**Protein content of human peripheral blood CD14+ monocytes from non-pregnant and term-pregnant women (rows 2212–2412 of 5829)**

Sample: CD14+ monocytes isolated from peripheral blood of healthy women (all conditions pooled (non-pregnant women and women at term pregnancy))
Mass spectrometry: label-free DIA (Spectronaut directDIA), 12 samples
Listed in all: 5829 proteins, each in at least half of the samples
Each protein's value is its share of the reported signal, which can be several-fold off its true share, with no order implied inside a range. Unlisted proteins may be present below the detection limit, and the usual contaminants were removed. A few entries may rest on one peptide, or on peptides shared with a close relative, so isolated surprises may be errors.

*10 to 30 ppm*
AASDHPPT L-aminoadipate-semialdehyde dehydrogenase-phosphopantetheinyl transferase [Q9NRN7]
ABI1 Abl interactor 1 [Q8IZP0]
ACP2 Lysosomal acid phosphatase [P11117]
AFG3L2 Mitochondrial inner membrane m-AAA protease component AFG3L2 [Q9Y4W6]
AMPD3 AMP deaminase 3 [Q01432]
ARG2 Arginase-2, mitochondrial [P78540]
ARL3 ADP-ribosylation factor-like protein 3 [P36405]
ARMT1 Damage-control phosphatase ARMT1 [Q9H993]
ARSB Arylsulfatase B [P15848]
ASCC3 Activating signal cointegrator 1 complex subunit 3 [Q8N3C0]
AZGP1 Zinc-alpha-2-glycoprotein [P25311]
BCCIP BRCA2 and CDKN1A-interacting protein [Q9P287]
BCLAF1 Bcl-2-associated transcription factor 1 [Q9NYF8]
C3 Complement C3 [P01024]
C5AR1 C5a anaphylatoxin chemotactic receptor 1 [P21730]
CAMK2D Calcium/calmodulin-dependent protein kinase type II subunit delta [Q13557]
CAMK2G Calcium/calmodulin-dependent protein kinase [Q5SWX3]
CARM1 Histone-arginine methyltransferase CARM1 [Q86X55]
CASP3 Caspase-3 [P42574]
CAVIN2 Caveolae-associated protein 2 [O95810]
CBX1 Chromobox protein homolog 1 [P83916]
CCDC6 Coiled-coil domain-containing protein 6 [Q16204]
CD46 Membrane cofactor protein [P15529]
CERS2 Ceramide synthase 2 [Q96G23]
CISD1 CDGSH iron-sulfur domain-containing protein 1 [Q9NZ45]
CLPP ATP-dependent Clp protease proteolytic subunit, mitochondrial [Q16740]
CMAS N-acylneuraminate cytidylyltransferase [Q8NFW8]
CMTR1 Cap-specific mRNA (nucleoside-2'-O-)-methyltransferase 1 [Q8N1G2]
COMMD9 COMM domain-containing protein 9 [Q9P000]
COPS5 COP9 signalosome complex subunit 5 [Q92905]
CREBBP CREB-binding protein [Q92793]
CREG1 Protein CREG1 [O75629]
CRYL1 Lambda-crystallin homolog [Q9Y2S2]
CSF2RA Granulocyte-macrophage colony-stimulating factor receptor subunit alpha [P15509]
CST3 Cystatin-C [P01034]
CUX1 Homeobox protein cut-like [A0A2R8Y852]
CYFIP2 Cytoplasmic FMR1-interacting protein 2 [Q96F07]
CYRIA CYFIP-related Rac1 interactor A [Q9H0Q0]
DAGLB Diacylglycerol lipase-beta [Q8NCG7]
DCTPP1 dCTP pyrophosphatase 1 [Q9H773]
DDAH2 Putative hydrolase DDAH2 [O95865]
DDI2 Protein DDI1 homolog 2 [Q5TDH0]
DENND10 DENN domain-containing protein 10 [Q8TCE6]
DENND4B DENN domain-containing protein 4B [O75064]
DGKA Diacylglycerol kinase alpha [P23743]
DIRAS2 GTP-binding protein Di-Ras2 [Q96HU8]
DNAJC10 DnaJ homolog subfamily C member 10 [Q8IXB1]
DPP9 Dipeptidyl peptidase 9 [Q86TI2]
DUSP3 Dual specificity protein phosphatase 3 [P51452]
DYNLL2 Dynein light chain 2, cytoplasmic [Q96FJ2]
EIF3F Eukaryotic translation initiation factor 3 subunit F [O00303]
EIF3J Eukaryotic translation initiation factor 3 subunit J [O75822]
EIF4A2 Eukaryotic initiation factor 4A-II [Q14240]
ELP1 Elongator complex protein 1 [O95163]
EMC2 ER membrane protein complex subunit 2 [Q15006]
ENTPD1 Ectonucleoside triphosphate diphosphohydrolase 1 [P49961]
EVL Ena/VASP-like protein [Q9UI08]
EXOC1 Exocyst complex component 1 [Q9NV70]
FBXO6 F-box only protein 6 [Q9NRD1]
FCGRT IgG receptor FcRn large subunit p51 [P55899]
FDXR NADPH:adrenodoxin oxidoreductase, mitochondrial [P22570]
FOXK1 Forkhead box protein K1 [P85037]
FRG1 Protein FRG1 [Q14331]
FRYL Protein furry homolog-like [O94915]
GALE UDP-glucose 4-epimerase [Q14376]
GAS7 Growth arrest-specific protein 7 [O60861]
GPCPD1 Glycerophosphocholine phosphodiesterase GPCPD1 [Q9NPB8]
GSK3A Glycogen synthase kinase-3 alpha [P49840]
GSTM1 Glutathione S-transferase Mu 1 [P09488]
HAGH Hydroxyacylglutathione hydrolase, mitochondrial [Q16775]
HCCS Holocytochrome c-type synthase [P53701]
HDHD2 Haloacid dehalogenase-like hydrolase domain-containing protein 2 [Q9H0R4]
HDHD5 Haloacid dehalogenase-like hydrolase domain-containing 5 [Q9BXW7]
HECTD3 E3 ubiquitin-protein ligase HECTD3 [Q5T447]
HNRNPA0 Heterogeneous nuclear ribonucleoprotein A0 [Q13151]
ITPA Inosine triphosphate pyrophosphatase [Q9BY32]
IWS1 Protein IWS1 homolog [Q96ST2]
KGD4 Alpha-ketoglutarate dehydrogenase component 4 [P82909]
LACTB2 Endoribonuclease LACTB2 [Q53H82]
LDHC L-lactate dehydrogenase C chain [P07864]
LEMD2 LEM domain-containing protein 2 [Q8NC56]
LILRA5 Leukocyte immunoglobulin-like receptor subfamily A member 5 [A6NI73]
LILRB3 Leukocyte immunoglobulin-like receptor subfamily B member 3 [A0A0G2JM46]
LPGAT1 Acyl-CoA:lysophosphatidylglycerol acyltransferase 1 [Q92604]
LRRFIP2 Leucine-rich repeat flightless-interacting protein 2 [Q9Y608]
LYST Lysosomal-trafficking regulator [Q99698]
MAP7D1 MAP7 domain-containing protein 1 [Q3KQU3]
MCU Calcium uniporter protein, mitochondrial [Q8NE86]
METAP1 Methionine aminopeptidase 1 [P53582]
MIA2 Melanoma inhibitory activity protein 2 [Q96PC5]
MIX23 Protein MIX23 [Q4VC31]
MMRN1 Multimerin-1 [Q13201]
MOB4 MOB-like protein phocein [Q9Y3A3]
MPG DNA-3-methyladenine glycosylase [P29372]
MRPL17 Large ribosomal subunit protein bL17m [Q9NRX2]
MTCH1 Mitochondrial carrier homolog 1 [Q9NZJ7]
MYBBP1A Myb-binding protein 1A [Q9BQG0]
MYH10 Myosin-10 [P35580]
NAA10 N-alpha-acetyltransferase 10 [P41227]
NDUFB7 NADH dehydrogenase [ubiquinone] 1 beta subcomplex subunit 7 [P17568]
NEK7 Serine/threonine-protein kinase Nek7 [Q8TDX7]
NIPBL Nipped-B-like protein [Q6KC79]
NOP2 28S rRNA (cytosine(4447)-C(5))-methyltransferase [P46087]
NUP160 Nuclear pore complex protein Nup160 [Q12769]
NUP37 Nucleoporin Nup37 [Q8NFH4]
NUP88 Nuclear pore complex protein Nup88 [Q99567]
OGFRL1 Opioid growth factor receptor-like protein 1 [Q5TC84]
OLFM4 Olfactomedin-4 [Q6UX06]
OSBPL9 Oxysterol-binding protein-related protein 9 [Q96SU4]
OSTC Oligosaccharyltransferase complex subunit OSTC [Q9NRP0]
PAF1 RNA polymerase II-associated factor 1 homolog [Q8N7H5]
PAIP1 Polyadenylate-binding protein-interacting protein 1 [Q9H074]
PAXBP1 PAX3- and PAX7-binding protein 1 [Q9Y5B6]
PCIF1 mRNA (2'-O-methyladenosine-N(6)-)-methyltransferase [Q9H4Z3]
PDE12 2',5'-phosphodiesterase 12 [Q6L8Q7]
PDLIM5 PDZ and LIM domain protein 5 [Q96HC4]
PDPK1 3-phosphoinositide-dependent protein kinase 1 [O15530]
PDXDC1 Pyridoxal-dependent decarboxylase domain-containing protein 1 [Q6P996]
PFDN5 Prefoldin subunit 5 [Q99471]
PGRMC2 Membrane-associated progesterone receptor component 2 [O15173]
PHF5A PHD finger-like domain-containing protein 5A [Q7RTV0]
PI4K2A Phosphatidylinositol 4-kinase type 2-alpha [Q9BTU6]
PIN1 Peptidyl-prolyl cis-trans isomerase NIMA-interacting 1 [Q13526]
PMPCA Mitochondrial-processing peptidase subunit alpha [Q10713]
PMPCB Mitochondrial-processing peptidase subunit beta [O75439]
POGLUT3 Protein O-glucosyltransferase 3 [Q7Z4H8]
POTEF POTE ankyrin domain family member F [A5A3E0]
PPIL1 Peptidyl-prolyl cis-trans isomerase-like 1 [Q9Y3C6]
PPP1R18 Phostensin [Q6NYC8]
PPP1R8 Nuclear inhibitor of protein phosphatase 1 [Q12972]
PPP4R3A Serine/threonine-protein phosphatase 4 regulatory subunit 3A [Q6IN85]
PRPF38A Pre-mRNA-splicing factor 38A [Q8NAV1]
PRPF38B Pre-mRNA-splicing factor 38B [Q5VTL8]
PSME3 Proteasome activator complex subunit 3 [P61289]
PURA Transcriptional activator protein Pur-alpha [Q00577]
PUS1 Pseudouridylate synthase 1 homolog [Q9Y606]
PXK PX domain-containing protein kinase-like protein [Q7Z7A4]
RAB24 Ras-related protein Rab-24 [Q969Q5]
RAB35 Ras-related protein Rab-35 [Q15286]
RAB4B Ras-related protein Rab-4B [P61018]
RALA Ras-related protein Ral-A [P11233]
RCN1 Reticulocalbin-1 [Q15293]
REEP5 Receptor expression-enhancing protein 5 [Q00765]
RFC5 Replication factor C subunit 5 [P40937]
RNF20 E3 ubiquitin-protein ligase BRE1A [Q5VTR2]
RPA3 Replication protein A 14 kDa subunit [P35244]
RPL23 Large ribosomal subunit protein uL14 [P62829]
RPL26L1 Ribosomal protein uL24-like [Q9UNX3]
RPL32 Large ribosomal subunit protein eL32 [P62910]
RPS27 Small ribosomal subunit protein eS27 [P42677]
RPTOR Regulatory-associated protein of mTOR [Q8N122]
RTCA RNA 3'-terminal phosphate cyclase [O00442]
SCAF4 SR-related and CTD-associated factor 4 [O95104]
SCAMP2 Secretory carrier-associated membrane protein 2 [O15127]
SCRN1 Secernin-1 [Q12765]
SDF2L1 Stromal cell-derived factor 2-like protein 1 [Q9HCN8]
SFXN3 Sideroflexin-3 [Q9BWM7]
SH3GLB1 Endophilin-B1 [Q9Y371]
SIN3A Paired amphipathic helix protein Sin3a [Q96ST3]
SIRPA Tyrosine-protein phosphatase non-receptor type substrate 1 [P78324]
SLC12A9 Solute carrier family 12 member 9 [Q9BXP2]
SLC30A7 Zinc transporter 7 [Q8NEW0]
SMARCC1 SWI/SNF complex subunit SMARCC1 [Q92922]
SNX29 Sorting nexin-29 [Q8TEQ0]
SOAT1 Sterol O-acyltransferase 1 [P35610]
SPPL2A Signal peptide peptidase-like 2A [Q8TCT8]
SRGAP2 SLIT-ROBO Rho GTPase-activating protein 2 [O75044]
SRSF10 Serine/arginine-rich splicing factor 10 [O75494]
STK26 Serine/threonine-protein kinase 26 [Q9P289]
STX11 Syntaxin-11 [O75558]
STX12 Syntaxin-12 [Q86Y82]
SUMF2 Inactive C-alpha-formylglycine-generating enzyme 2 [Q8NBJ7]
SYNGR1 Synaptogyrin-1 [O43759]
TBC1D1 TBC1 domain family member 1 [Q86TI0]
TBC1D5 TBC1 domain family member 5 [Q92609]
TBCE Tubulin-specific chaperone E [Q15813]
THOC1 THO complex subunit 1 [Q96FV9]
TOMM40 Mitochondrial import receptor subunit TOM40 homolog [O96008]
TPM1 Tropomyosin 1 (Alpha), isoform CRA_m [H7BYY1]
TRIM22 E3 ubiquitin-protein ligase TRIM22 [Q8IYM9]
TRMT10C tRNA methyltransferase 10 homolog C [Q7L0Y3]
TUBA1C Tubulin alpha-1C chain [Q9BQE3]
TUBB4A Tubulin beta-4A chain [P04350]
TXLNA Alpha-taxilin [P40222]
UBE3A Ubiquitin-protein ligase E3A [Q05086]
UBXN1 UBX domain-containing protein 1 [Q04323]
UPP1 Uridine phosphorylase 1 [Q16831]
USP10 Ubiquitin carboxyl-terminal hydrolase 10 [Q14694]
USP25 Ubiquitin carboxyl-terminal hydrolase 25 [Q9UHP3]
USP47 Ubiquitin carboxyl-terminal hydrolase 47 [Q96K76]
USP48 Ubiquitin carboxyl-terminal hydrolase 48 [Q86UV5]
USP8 Ubiquitin carboxyl-terminal hydrolase 8 [P40818]
VAC14 Protein VAC14 homolog [Q08AM6]
VKORC1 Vitamin K epoxide reductase complex subunit 1 [Q9BQB6]
VPS41 Vacuolar protein sorting-associated protein 41 homolog [P49754]
VPS4A Vacuolar protein sorting-associated protein 4A [Q9UN37]
VPS53 Vacuolar protein sorting-associated protein 53 homolog [Q5VIR6]
WDR11 WD repeat-containing protein 11 [Q9BZH6]
WNK1 Serine/threonine-protein kinase WNK1 [Q9H4A3]
XAB2 Pre-mRNA-splicing factor SYF1 [Q9HCS7]
XRN1 5'-3' exoribonuclease 1 [Q8IZH2]